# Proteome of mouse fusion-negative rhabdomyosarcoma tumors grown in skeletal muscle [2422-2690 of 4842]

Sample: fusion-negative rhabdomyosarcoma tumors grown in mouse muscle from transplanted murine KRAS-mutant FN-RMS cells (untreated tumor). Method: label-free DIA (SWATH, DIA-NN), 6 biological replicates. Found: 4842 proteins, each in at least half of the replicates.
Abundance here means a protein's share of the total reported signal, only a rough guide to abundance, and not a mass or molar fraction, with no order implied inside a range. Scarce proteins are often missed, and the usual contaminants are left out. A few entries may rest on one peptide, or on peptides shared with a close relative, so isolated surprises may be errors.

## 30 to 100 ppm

Abhd16a
Acot13
Acsl6
Add1
Adi1
Aga
Agk
Aip
Akr7a2
Alad
Apbb1ip
Arfgap1
Arfip1
Arhgap18
Arhgef40
Arih1
Arl2
Ascc3
Atg3
Atg7
Atp6v1c1
Babam2
Baiap2
Banf1
Bet1
Bola2
Cask
Cbr4
Cggbp1
Chmp1a
Ciapin1
Clptm1
Cnp
Col5a1
Commd2
Cops7a
Coro7
Cpne2
Cpt2
Csnk1a1
Cst3
Cstf1
Ctdp1
Ctsh
Cul5
Cyp20a1
Dbt
Dctn4
Ddx3y
Dennd10
Dennd4c
Derl1
Dguok
Dhrs7
Diaph1
Dock8
Dpp7
Dr1
Egfr
Eif2b1
Eif2b4
Emg1
Eml1
Emp3
Eny2
Epha3
Ergic2
Erlin1
Exoc4
Exosc6
F2
Faf1
Fbln1
Fbxl22
Fhl1
Fhl2
Fip1l1
Fis1
Fmnl1
Fnta
Fto
Gba1
Gbp9
Gcat
Gcdh
Gcsh
Get4
Gga1
Gigyf2
Git2
Glrx5
Gmpr2
Gnb4
Gstm5
Gtf2f2
Guk1
H1f10
H2-Q4
Hagh
Hbs1l
Hck
Hmgcl
Hook3
Hspa12b
Hspa1l
Ifit3
Il1rap
Impact
Inpp1
Itga5
Itgb5
Kct2
Kdm3b
Klhdc4
Kpna6
Lamtor5
Larp4
Larp4b
Lig3
Lsg1
Luc7l3
Man1a2
Mapk12
Mecr
Med20
Mgat1
Mmp2
Mpdu1
Mrpl2
Mrpl28
Mrpl43
Mrpl58
Mrps14
Mrps16
Mtatp6
Myo18a
Myo1d
Nab2
Nae1
Nagk
Naglu
Naxd
Ncaph
Ncf2
Ncf4
Ncor2
Ndel1
Ndufb6
Ndufb9
Nefl
Nfic
Ngly1
Nhlrc2
Nob1
Nr2f2
Nsdhl
Nub1
Nudt16l1
Nudt2
Ovca2
Paip1
Parp12
Parp9
Paxbp1
Pdcd6
Pef1
Pgm5
Pin4
Pir
Pld3
Plekho2
Pnn
Poglut1
Polr2c
Ppil3
Prkacb
Prkag1
Prmt3
Psen2/Psen1
Psmg2
Ptgr2
Ptpn23
Ptpn9
Ptprc
Ptrh2
Pycr3
Rab3gap2
Rab4b
Rabggtb
Rad50
Rae1
Rbbp9
Rbm27
Rdh10
Rdh11
Rfc4
Rnase4
Rpa2
Rprd2
Rtf1
Rufy1
S100a8
Sart3
Scamp3
Scrib
Sec23b
Septin10
Setd7
Sfr1
Shc1
Sin3a
Skic2
Slc35a1
Smad2
Smad5
Smap2
Smu1
Sorbs3
Spin1
Sptlc1
Sptlc2
Srp14
Srprb
Steap4
Stk39
Stk4
Suds3
Sun2
Supt4h1a/Supt4h1b
Supt6h
Tanc1
Tarbp1
Tars2
Tax1bp3
Tbc1d15
Thy1
Tjp1
Tm9sf1
Tmed1
Tmed4
Tmem165
Tmem30a
Tnpo3
Top1
Tp53
Tp53bp1
Tra2a
Trappc2l
Trim33
Trmt2a
Uap1
Uchl1
Uck2
Ufl1
Usp7
Utp3
Vav1
Vps25
Vps45
Wasl
Wbp2
Wdr3
Wdr43
Wdr82
Wipi1
Ykt6
Ylpm1
Zbp1
Zc3h15